Title: TGGT1_275810 ribosomal protein RPS10, Toxoplasma gondii [A0A125YIP7]

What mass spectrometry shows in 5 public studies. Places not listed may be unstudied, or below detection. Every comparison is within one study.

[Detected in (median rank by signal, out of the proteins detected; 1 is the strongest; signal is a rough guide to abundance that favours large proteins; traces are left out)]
- cultured cells	no. 240 of 2600 (1 study)
- tachyzoites	no. 350 of 4400 (3 studies, 220 to 580)

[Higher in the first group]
- cultured human cells | Toxoplasma gondii infection vs uninfected | quantified only in infected (n=6)